Title: PF3D7_0107000.1 (Centrin-1) in Plasmodium falciparum

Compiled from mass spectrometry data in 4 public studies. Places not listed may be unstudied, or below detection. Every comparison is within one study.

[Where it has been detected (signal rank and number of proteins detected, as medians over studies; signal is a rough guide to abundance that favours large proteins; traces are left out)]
gametocytes; rank 430 of 4300 (1 study)
stage V gametocytes; rank 510 of 2300 (1 study)
cultured cells; rank 890 of 3800 (2 studies, 670 to 1100)
asexual blood stage (Plasmodium falciparum with Homo sapiens); rank 1600 of 5900 (1 study)

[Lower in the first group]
DPL deletion vs wild type, day 6, in Plasmodium falciparum IGP2 gametocytes in cultured human red blood cells: 1.5x (n=4)
DPL deletion vs wild type, day 9, in Plasmodium falciparum IGP2 gametocytes in cultured human red blood cells: 2.5x (n=4)
DPL deletion vs wild type, day 12, in Plasmodium falciparum IGP2 gametocytes in cultured human red blood cells: 3.1x (n=4)